**Bublin coiled-coil protein (BBLN) in Homo sapiens**

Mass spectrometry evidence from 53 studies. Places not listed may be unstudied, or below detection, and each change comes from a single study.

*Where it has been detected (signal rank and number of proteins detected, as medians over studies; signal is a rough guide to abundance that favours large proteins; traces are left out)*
• telencephalic organoids  #660 of 5900 (1 study)
• double-positive cells  #1300 of 5800 (1 study)
• neurons  #1300 of 5800 (1 study)
• colon organoids  #2300 of 6800 (1 study)
• BT-474 cells  #2800 of 8000 (2 studies, 2300 to 3300)
• neural progenitor cells  #2600 of 6500 (2 studies, 1200 to 4100)
• U2OS cells  #3500 of 8800 (2 studies, 2200 to 4900)
• HEK293T cells  #3700 of 8500 (5 studies, 1800 to 5800)
• EBC-1 cells  #3400 of 7100 (1 study)
• MCF7 cells  #3800 of 8600 (2 studies, 2200 to 5300)
• A549 cells  #3800 of 8400 (2 studies, 3700 to 3800)
• A2780 cells  #3700 of 7600 (2 studies, 2600 to 4800)
• embryonic stem cells  #3600 of 7200 (1 study)
• hippocampus  #3200 of 5300 (1 study)
• HCT116 cells  #3800 of 7200 (4 studies, 2600 to 6300)
• Jurkat cells  #4200 of 8400 (3 studies, 3100 to 4700)
• CA1 region of hippocampus  #3400 of 5300 (1 study)
• granulosa cells  #3600 of 5700 (1 study)
• pancreatic islets  #4000 of 6900 (1 study)
• bone marrow plasma cells  #3800 of 5900 (1 study)
• colon cancer cells  #3900 of 6100 (1 study)
• iPSC-derived neurons  #4200 of 6600 (1 study)
• HEK293 cells  #5100 of 9200 (3 studies, 840 to 5300)
• LNCaP cells  #5000 of 8800 (1 study)
• HAP1 cells  #4900 of 8100 (2 studies, 3900 to 5900)
• HT-29 cells  #5300 of 9100 (3 studies, 5000 to 5600)
• Flp-In 293 cells  #4900 of 7700 (1 study)
• SH-SY5Y cells  #5300 of 8600 (2 studies, 5000 to 5600)
• RKO cells  #5000 of 7400 (1 study)
• DLD-1 cells  #5600 of 9300 (2 studies, 5400 to 5800)
• PC-3 cells  #5400 of 8300 (2 studies, 4600 to 6100)
• endothelial colony forming cells  #5600 of 8300 (1 study)
• iPSC-derived cardiomyocytes  #6400 of 11000 (1 study)
• prostate cancer cells  #6300 of 9600 (1 study)
• MDA-MB-468 cells  #7100 of 11000 (1 study)

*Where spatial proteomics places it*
• cytosol  HEK293 cells

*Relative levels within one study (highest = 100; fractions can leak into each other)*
• MCF7 cells 100, T47D cells 73, SUM149PT cells 71, CAL-51 cells 68, down to HCC38 cells 39
• MOLT-17 cells 100, COG-LL-317 cells 90, PF-382 cells 87, Jurkat cells 83, down to NALL-1 cells 24
• Jurkat cells 100, HEK293T cells 77, CAL-33 cells 49, SK-N-AS cells 46

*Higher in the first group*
• iPSC 201B7 vs parental dermal fibroblasts — human induced pluripotent stem cells 201B7 vs human dermal fibroblasts HDF1388 in culture — 3x (n=3)
• differentiated vs undifferentiated, wild type — human SH-SY5Y neuroblastoma cells — 2x (n=3)

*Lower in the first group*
• alpha variant SARS-CoV-2 (7 days) vs not infected — human Calu-3 lung adenocarcinoma cells — 1.6x (n=3)
• TGFB1 (10 ng/mL, 48 h) vs untreated — human HCCLM3 hepatocellular carcinoma cells — quantified only in untreated (n=3)
• auxin-induced UPF1 depletion (18 h) vs DMSO — human HCT116 cells with auxin-inducible degron-tagged UPF1 — 1.9x (n=5)
• auxin-induced UPF1 depletion (24 h) vs DMSO — human HCT116 cells with auxin-inducible degron-tagged UPF1 — 1.9x (n=4)
• 10-fold excess cysteine vs complete medium (24 h) — human HEK293T cells — 2.7x (n=4)
• day 4 of differentiation vs day 0 iPSCs — human Ff-I01 iPSCs differentiated into hepatocyte-like cells in 2D culture — 3.3x (n=2)
• day 7 of differentiation vs day 0 iPSCs — human Ff-I01 iPSCs differentiated into hepatocyte-like cells in 2D culture — 2.9x (n=3)
• day 9 of differentiation vs day 0 iPSCs — human Ff-I01 iPSCs differentiated into hepatocyte-like cells in 2D culture — 1.7x (n=3)
• day 11 of differentiation vs day 0 iPSCs — human Ff-I01 iPSCs differentiated into hepatocyte-like cells in 2D culture — 3.1x (n=3); this study has 3 more such comparisons
• 10-fold excess cysteine vs complete medium (24 h) — human K562 cells — 2.7x (n=4)
• triciribine (24 h) vs DMSO (24 h) — human KASUMI-10 acute lymphoblastic leukemia cells — 1.3x (n=4)
• compound T (48 h) vs DMSO — human LNCaP cells — quantified only in LNCaP DMSO (n=3)
• IFN-γ (24 h) vs no IFN-γ, both with negative control siRNA — human NCI-H1944 lung adenocarcinoma cells — 1.5x (n=3)
• IFN-γ (48 h) vs no IFN-γ, both with negative control siRNA — human NCI-H1944 lung adenocarcinoma cells — 2x (n=3)
• IFN-γ (24 h) vs no IFN-γ, both with PTP4A1 siRNA — human NCI-H1944 lung adenocarcinoma cells — 1.6x (n=3)
• IFN-γ (48 h) vs no IFN-γ, both with PTP4A1 siRNA — human NCI-H1944 lung adenocarcinoma cells — 1.6x (n=3)
• MVA infection (12 h) vs mock-infected (12 h) — PMA-differentiated human THP-1 macrophages — 4.6x (n=2)
• MVA infection with cytosine arabinoside (12 h) vs mock-infected (12 h) — PMA-differentiated human THP-1 macrophages — 3.4x (n=2)
• heat-inactivated MVA (12 h) vs mock-infected (12 h) — PMA-differentiated human THP-1 macrophages — 1.6x (n=2)

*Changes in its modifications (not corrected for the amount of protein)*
• S82 phosphorylation (Q9BUW7): hypoxia and glucose deprivation vs normoxia and glucose-replete — human 5637 bladder cancer cells — quantified only in 5637 normoxia (n=3)
• S82 phosphorylation (Q9BUW7): DYRK1A(WT)-SFB overexpression vs parental — human RPE-1 retinal pigment epithelial cells — 1.5x lower (n=4)
• S82 phosphorylation (Q9BUW7): kinase-dead DYRK1A(K188R)-SFB vs wild-type DYRK1A-SFB overexpression — human RPE-1 retinal pigment epithelial cells — 1.7x higher (n=4)
• S82 phosphorylation (Q9BUW7): additional 10% serum (10 min) vs untreated — human SU-DHL-4 cells — 77x higher (n=4)